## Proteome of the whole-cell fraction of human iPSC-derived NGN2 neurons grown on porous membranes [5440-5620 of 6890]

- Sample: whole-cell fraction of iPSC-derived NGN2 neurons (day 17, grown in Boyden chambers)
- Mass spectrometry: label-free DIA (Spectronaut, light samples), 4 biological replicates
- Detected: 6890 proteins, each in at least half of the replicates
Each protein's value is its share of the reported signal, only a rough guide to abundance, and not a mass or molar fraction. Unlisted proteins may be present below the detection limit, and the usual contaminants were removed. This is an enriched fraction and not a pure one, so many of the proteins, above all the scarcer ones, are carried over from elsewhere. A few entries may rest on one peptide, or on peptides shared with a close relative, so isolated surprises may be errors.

MED4 (Mediator of RNA polymerase II transcription subunit 4): 11 ppm, usual location: nucleus; STS (Steryl-sulfatase): 11 ppm, usual location: cytoplasmic vesicle and secretory vesicle; ANAPC2 (Anaphase-promoting complex subunit 2): 11 ppm; DNER (Delta and Notch-like epidermal growth factor-related receptor): 11 ppm, usual location: cell membrane; MICU1 (Calcium uptake protein 1, mitochondrial): 11 ppm, usual location: mitochondrion; MAPK8IP1 (C-Jun-amino-terminal kinase-interacting protein 1): 11 ppm, usual location: cytoplasm and perinuclear region; DNAJB4 (DnaJ homolog subfamily B member 4): 11 ppm, usual location: cytoplasm and cell membrane; SPINDOC (Spindlin interactor and repressor of chromatin-binding protein): 11 ppm, usual location: nucleus and chromosome; TMEM223 (Transmembrane protein 223): 10 ppm, usual location: mitochondrion; OPTN (Optineurin): 10 ppm, usual location: cytoplasm and perinuclear region; MSANTD2 (Myb/SANT-like DNA-binding domain-containing protein 2): 10 ppm; UHRF2 (E3 ubiquitin-protein ligase UHRF2): 10 ppm, usual location: nucleus and chromosome; CARD19 (Caspase recruitment domain-containing protein 19): 10 ppm, usual location: nucleus and endoplasmic reticulum; MAN2A1 (Alpha-mannosidase 2): 10 ppm, usual location: Golgi.
QSER1 (Glutamine and serine-rich protein 1): 10 ppm, usual location: chromosome; MAL2 (Protein MAL2): 10 ppm, usual location: cell membrane and apical cell membrane; TMCC2 (Transmembrane and coiled-coil domains protein 2): 10 ppm, usual location: endoplasmic reticulum; CDKN1B (Cyclin-dependent kinase inhibitor 1B): 10 ppm, usual location: nucleus and cytoplasm; MAPDA (N6-Methyl-AMP deaminase): 10 ppm; PAG1 (Phosphoprotein associated with glycosphingolipid-enriched microdomains 1): 10 ppm, usual location: cell membrane; COG1 (Conserved oligomeric Golgi complex subunit 1): 10 ppm, usual location: Golgi; KIAA0513 (Uncharacterized protein KIAA0513): 10 ppm, usual location: cytoplasm; HCN2 (Potassium/sodium hyperpolarization-activated cyclic nucleotide-gated channel 2): 10 ppm, usual location: cell membrane; CDH6 (Cadherin-6): 10 ppm, usual location: cell membrane; BROX (BRO1 domain-containing protein BROX): 10 ppm, usual location: nucleus; XRN1 (5'-3' exoribonuclease 1): 10 ppm, usual location: cytoplasm; UBL4A (Ubiquitin-like protein 4A): 10 ppm, usual location: cytoplasm and cytosol; BABAM2 (BRISC and BRCA1-A complex member 2): 10 ppm, usual location: cytoplasm and nucleus.
MCRS1 (Microspherule protein 1): 10 ppm, usual location: nucleus and nucleolus; SLIT2 (Slit homolog 2 protein): 10 ppm, usual location: secreted; CPLX2 (Complexin-2): 10 ppm, usual location: cytoplasm and cytosol; SPICE1 (Spindle and centriole-associated protein 1): 10 ppm, usual location: cytoplasm and cytoskeleton; MIER1 (Mesoderm induction early response protein 1): 10 ppm, usual location: nucleus and cytoplasm; SEC61A1 (Protein transport protein Sec61 subunit alpha isoform 1): 10 ppm, usual location: endoplasmic reticulum; NECAP2 (Adaptin ear-binding coat-associated protein 2): 10 ppm, usual location: cytoplasmic vesicle and clathrin-coated vesicle membrane; NFRKB (Nuclear factor related to kappa-B-binding protein): 10 ppm, usual location: nucleus; CLSTN3 (Calsyntenin-3): 10 ppm, usual location: postsynaptic cell membrane and endoplasmic reticulum; SLC25A25 (Mitochondrial adenyl nucleotide antiporter SLC25A25): 10 ppm, usual location: mitochondrion; MORC3 (MORC family CW-type zinc finger protein 3): 10 ppm, usual location: nucleus and nucleoplasm; MSL2 (E3 ubiquitin-protein ligase MSL2): 10 ppm, usual location: nucleus and chromosome; GABRA3 (Gamma-aminobutyric acid receptor subunit alpha-3): 10 ppm, usual location: postsynaptic cell membrane and cell membrane; UBE2H (Ubiquitin-conjugating enzyme E2 H): 10 ppm.
TRAPPC13 (Trafficking protein particle complex subunit 13): 10 ppm; SCGN (Secretagogin): 10 ppm, usual location: cytoplasm and secreted; CLCN3 (H(+)/Cl(-) exchange transporter 3): 10 ppm, usual location: early endosome membrane and late endosome membrane; SCN2A (Sodium channel protein type 2 subunit alpha): 10 ppm, usual location: cell membrane; PRPF40B (Pre-mRNA-processing factor 40 homolog B): 10 ppm, usual location: nucleus; SALL1 (Sal-like protein 1): 10 ppm, usual location: nucleus; MTHFD2L (Bifunctional methylenetetrahydrofolate dehydrogenase/cyclohydrolase 2, mitochondrial): 10 ppm, usual location: mitochondrion; ADA (Adenosine deaminase): 10 ppm, usual location: cell membrane and cell junction; GLCCI1 (Glucocorticoid-induced transcript 1 protein): 10 ppm; BNIP2 (BCL2/adenovirus E1B 19 kDa protein-interacting protein 2): 10 ppm, usual location: cytoplasm and perinuclear region; ACHE (Acetylcholinesterase): 10 ppm, usual location: synapse and secreted; PRTFDC1 (Phosphoribosyltransferase domain-containing protein 1): 10 ppm; MINDY2 (Ubiquitin carboxyl-terminal hydrolase MINDY-2): 10 ppm; DNAJB5 (DnaJ homolog subfamily B member 5): 10 ppm.
TTC27 (Tetratricopeptide repeat protein 27): 10 ppm; SEC61A2 (Protein transport protein Sec61 subunit alpha isoform 2): 10 ppm, usual location: endoplasmic reticulum; ACTMAP (Actin maturation protease): 10 ppm, usual location: cytoplasm; MED15 (Mediator of RNA polymerase II transcription subunit 15): 10 ppm, usual location: cytoplasm and nucleus; VAMP7 (Vesicle-associated membrane protein 7): 10 ppm, usual location: cytoplasmic vesicle and secretory vesicle membrane; DDB2 (DNA damage-binding protein 2): 10 ppm, usual location: nucleus and chromosome; SPG21 (Maspardin): 10 ppm, usual location: cytoplasm and cytosol; DOP1B (Protein DOP1B): 10 ppm, usual location: early endosome membrane and Golgi; ITCH (E3 ubiquitin-protein ligase Itchy homolog): 10 ppm, usual location: cell membrane and cytoplasm; SLC35E2B (Solute carrier family 35 member E2B): 10 ppm, usual location: membrane; ARHGEF4 (Rho guanine nucleotide exchange factor 4): 10 ppm, usual location: cytoplasm and cell projection; HACL1 (2-hydroxyacyl-CoA lyase 1): 10 ppm, usual location: peroxisome; UTRN (Utrophin): 10 ppm, usual location: postsynaptic cell membrane and cytoplasm; LSR (Lipolysis-stimulated lipoprotein receptor): 10 ppm, usual location: cell membrane and cell junction.
ZNF511 (Zinc finger protein 511): 10 ppm, usual location: nucleus; DGKA (Diacylglycerol kinase alpha): 10 ppm, usual location: cytoplasm and cytosol; GPAM (Glycerol-3-phosphate acyltransferase 1, mitochondrial): 10 ppm, usual location: mitochondrion; CRADD (Death domain-containing protein CRADD): 10 ppm, usual location: cytoplasm and nucleus; CBX1 (Chromobox protein homolog 1): 10 ppm, usual location: nucleus; VASH2 (Tubulinyl-Tyr carboxypeptidase 2): 10 ppm, usual location: cytoplasm and secreted; HCN3 (Potassium/sodium hyperpolarization-activated cyclic nucleotide-gated channel 3): 10 ppm, usual location: cell membrane; ZFYVE19 (Abscission/NoCut checkpoint regulator): 10 ppm, usual location: cytoplasm and cytoskeleton; AMIGO2 (Amphoterin-induced protein 2): 10 ppm, usual location: cell membrane and nucleus; MTMR3 (Phosphatidylinositol-3,5-bisphosphate 3-phosphatase MTMR3): 10 ppm, usual location: cytoplasm and cytosol; GPAT3 (Glycerol-3-phosphate acyltransferase 3): 10 ppm, usual location: endoplasmic reticulum; NUCKS1 (Nuclear ubiquitous casein and cyclin-dependent kinase substrate 1): 10 ppm, usual location: nucleus and chromosome; WASF3 (Actin-binding protein WASF3): 10 ppm, usual location: cytoplasm and cytoskeleton; SLC25A36 (Solute carrier family 25 member 36): 10 ppm, usual location: mitochondrion.
ZNF148 (Zinc finger protein 148): 10 ppm, usual location: nucleus; HSPG2 (Basement membrane-specific heparan sulfate proteoglycan core protein): 10 ppm, usual location: secreted and extracellular space; TBC1D22A (TBC1 domain family member 22A): 10 ppm; ROR1 (Inactive tyrosine-protein kinase transmembrane receptor ROR1): 10 ppm, usual location: membrane and cell projection; PTPN13 (Tyrosine-protein phosphatase non-receptor type 13): 10 ppm, usual location: cytoplasm and cytoskeleton; BRPF1 (Peregrin): 10 ppm, usual location: nucleus and chromosome; GYG1 (Glycogenin-1): 10 ppm, usual location: cytoplasm and nucleus; CD200 (OX-2 membrane glycoprotein): 10 ppm, usual location: cell membrane; TIMELESS (Protein timeless homolog): 9.9 ppm, usual location: nucleus and chromosome; CSTF2 (Cleavage stimulation factor subunit 2): 9.9 ppm, usual location: nucleus; MINK1 (Misshapen-like kinase 1): 9.9 ppm, usual location: cytoplasm and postsynaptic density; KLHDC8B (Kelch domain-containing protein 8B): 9.9 ppm, usual location: cytoplasm and midbody; AKT1S1 (Proline-rich AKT1 substrate 1): 9.9 ppm, usual location: cytoplasm and cytosol; RBM45 (RNA-binding protein 45): 9.9 ppm, usual location: cytoplasm and nucleus.
PHF2 (Lysine-specific demethylase PHF2): 9.9 ppm, usual location: nucleus and nucleolus; GTF2H2/GTF2H2C (General transcription factor IIH subunit 2): 9.9 ppm, usual location: nucleus; GGA3 (ADP-ribosylation factor-binding protein GGA3): 9.9 ppm, usual location: Golgi and endosome membrane; KIF22 (Kinesin-like protein KIF22): 9.8 ppm, usual location: nucleus and cytoplasm; ASF1A (Histone chaperone ASF1A): 9.8 ppm, usual location: nucleus and chromosome; SLC2A8 (Solute carrier family 2, facilitated glucose transporter member 8): 9.8 ppm, usual location: cell membrane and cytoplasmic vesicle membrane; POU2F1 (POU domain, class 2, transcription factor 1): 9.8 ppm, usual location: nucleus; CYB561D2 (Transmembrane reductase CYB561D2): 9.8 ppm, usual location: endoplasmic reticulum and cytoplasmic vesicle membrane; RIPK1 (Receptor-interacting serine/threonine-protein kinase 1): 9.8 ppm, usual location: cytoplasm and cell membrane; VEZF1 (Vascular endothelial zinc finger 1): 9.8 ppm, usual location: nucleus; ACTR5 (Actin-related protein 5): 9.8 ppm, usual location: nucleus and cytoplasm; URB1 (Nucleolar pre-ribosomal-associated protein 1): 9.8 ppm, usual location: nucleus and nucleolus; RPE (Ribulose-phosphate 3-epimerase): 9.8 ppm; KDM3A (Lysine-specific demethylase 3A): 9.8 ppm, usual location: cytoplasm and nucleus.
CYGB (Cytoglobin): 9.8 ppm, usual location: cytoplasm and nucleus; KDM5B (Lysine-specific demethylase 5B): 9.8 ppm, usual location: nucleus; ZNF280C (Zinc finger protein 280C): 9.7 ppm, usual location: nucleus; PSMG3 (Proteasome assembly chaperone 3): 9.7 ppm; AP4S1 (AP-4 complex subunit sigma-1): 9.7 ppm, usual location: Golgi; MDP1 (Magnesium-dependent phosphatase 1): 9.7 ppm; WDR24 (GATOR2 complex protein WDR24): 9.7 ppm, usual location: lysosome; WDR55 (WD repeat-containing protein 55): 9.7 ppm, usual location: nucleus and nucleolus; SS18L1 (Calcium-responsive transactivator): 9.7 ppm, usual location: nucleus and chromosome; SGSM3 (Small G protein signaling modulator 3): 9.7 ppm, usual location: cytoplasm; ATG101 (Autophagy-related protein 101): 9.7 ppm, usual location: cytoplasm and preautophagosomal structure; BOD1L1 (Biorientation of chromosomes in cell division protein 1-like 1): 9.7 ppm, usual location: chromosome; ABCD1 (ATP-binding cassette sub-family D member 1): 9.7 ppm, usual location: peroxisome and mitochondrion; WDR89 (WD repeat-containing protein 89): 9.7 ppm.
GFOD1 (Glucose-fructose oxidoreductase domain-containing protein 1): 9.7 ppm, usual location: secreted; SNRPB (Small nuclear ribonucleoprotein-associated proteins B and B'): 9.7 ppm, usual location: cytoplasm and cytosol; ZFYVE21 (Zinc finger FYVE domain-containing protein 21): 9.6 ppm, usual location: cell junction and focal adhesion; GLE1 (mRNA export factor GLE1): 9.6 ppm, usual location: nucleus and cytoplasm; PRPF38A (Pre-mRNA-splicing factor 38A): 9.6 ppm, usual location: nucleus; FASTKD5 (FAST kinase domain-containing protein 5, mitochondrial): 9.6 ppm, usual location: mitochondrion; EPHA2 (Ephrin type-A receptor 2): 9.6 ppm, usual location: cell membrane and cell projection; PLPPR4 (Phospholipid phosphatase-related protein type 4): 9.6 ppm, usual location: postsynaptic density membrane; MIX23 (Protein MIX23): 9.6 ppm; MAP7D3 (MAP7 domain-containing protein 3): 9.6 ppm, usual location: cytoplasm and cytoskeleton; TAB3 (TGF-beta-activated kinase 1 and MAP3K7-binding protein 3): 9.6 ppm; DPH2 (2-(3-amino-3-carboxypropyl)histidine synthase subunit 2): 9.6 ppm; MYO1D (Unconventional myosin-Id): 9.6 ppm, usual location: cytoplasm and perikaryon; LIMS1 (LIM and senescent cell antigen-like-containing domain protein 1): 9.6 ppm, usual location: cell junction and focal adhesion.
PELI2 (E3 ubiquitin-protein ligase pellino homolog 2): 9.6 ppm; GPSM2 (G-protein-signaling modulator 2): 9.5 ppm, usual location: cytoplasm and cell cortex; GEMIN5 (Gem-associated protein 5): 9.5 ppm, usual location: nucleus and nucleoplasm; NEDD1 (Protein NEDD1): 9.5 ppm, usual location: cytoplasm and cytoskeleton; NDUFAF6 (NADH dehydrogenase (ubiquinone) complex I, assembly factor 6): 9.5 ppm, usual location: mitochondrion and cytoplasm; MRPL50 (Large ribosomal subunit protein mL50): 9.5 ppm, usual location: mitochondrion; LARGE1 (Xylosyl- and glucuronyltransferase LARGE1): 9.5 ppm, usual location: Golgi; ABCC4 (ATP-binding cassette sub-family C member 4): 9.5 ppm, usual location: basolateral cell membrane and apical cell membrane; GEMIN7 (Gem-associated protein 7): 9.5 ppm, usual location: nucleus and nucleoplasm; MTO1 (5-taurinomethyluridine-[tRNA] synthase subunit MTO1, mitochondrial): 9.5 ppm, usual location: mitochondrion; WLS (Protein wntless homolog): 9.5 ppm, usual location: Golgi and cytoplasmic vesicle membrane; LZTFL1 (Leucine zipper transcription factor-like protein 1): 9.5 ppm, usual location: cytoplasm; RALBP1 (RalA-binding protein 1): 9.5 ppm, usual location: cell membrane and cytoplasm; CBLB (E3 ubiquitin-protein ligase CBL-B): 9.5 ppm, usual location: cytoplasm.
STARD10 (START domain-containing protein 10): 9.5 ppm, usual location: cell projection and cilium; CRTC3 (CREB-regulated transcription coactivator 3): 9.5 ppm, usual location: nucleus and cytoplasm; GCAT (2-amino-3-ketobutyrate coenzyme A ligase, mitochondrial): 9.5 ppm, usual location: mitochondrion and nucleus; LRCH1 (Leucine-rich repeat and calponin homology domain-containing protein 1): 9.5 ppm, usual location: cytoplasm; KIF20A (Kinesin-like protein KIF20A): 9.5 ppm, usual location: Golgi and cytoplasm; GOLPH3L (Golgi phosphoprotein 3-like): 9.5 ppm, usual location: Golgi; PTCD1 (Pentatricopeptide repeat-containing protein 1, mitochondrial): 9.5 ppm, usual location: mitochondrion; NTNG2 (Netrin-G2): 9.5 ppm, usual location: cell membrane; AKR1C3 (Aldo-keto reductase family 1 member C3): 9.5 ppm, usual location: cytoplasm; DENND4B (DENN domain-containing protein 4B): 9.5 ppm, usual location: Golgi; SUPT3H (Transcription initiation protein SPT3 homolog): 9.5 ppm, usual location: nucleus; LRRC41 (Leucine-rich repeat-containing protein 41): 9.5 ppm; ADCY1 (Adenylate cyclase type 1): 9.4 ppm, usual location: membrane and cell membrane; TMEM143 (Transmembrane protein 143): 9.4 ppm, usual location: membrane.
CDK10 (Cyclin-dependent kinase 10): 9.4 ppm, usual location: cytoplasm and cytoskeleton; ATP11C (Phospholipid-transporting ATPase IG): 9.4 ppm, usual location: cell membrane and endoplasmic reticulum; TRIM17 (E3 ubiquitin-protein ligase TRIM17): 9.4 ppm, usual location: cytoplasm and lysosome; TNC (Tenascin): 9.4 ppm, usual location: secreted and extracellular space; MRPL10 (Large ribosomal subunit protein uL10m): 9.4 ppm, usual location: mitochondrion; SQLE (Squalene monooxygenase): 9.4 ppm, usual location: microsome membrane and endoplasmic reticulum; TIAM1 (Rho guanine nucleotide exchange factor TIAM1): 9.4 ppm, usual location: cell junction and cell membrane; CHKB (Choline/ethanolamine kinase): 9.4 ppm; PARVA (Alpha-parvin): 9.4 ppm, usual location: cell junction and focal adhesion; MEF2D (Myocyte-specific enhancer factor 2D): 9.4 ppm, usual location: nucleus; IRF2BP2 (Interferon regulatory factor 2-binding protein 2): 9.4 ppm, usual location: cytoplasm and nucleus; XIAP (E3 ubiquitin-protein ligase XIAP): 9.4 ppm, usual location: cytoplasm and nucleus; VSNL1 (Visinin-like protein 1): 9.4 ppm.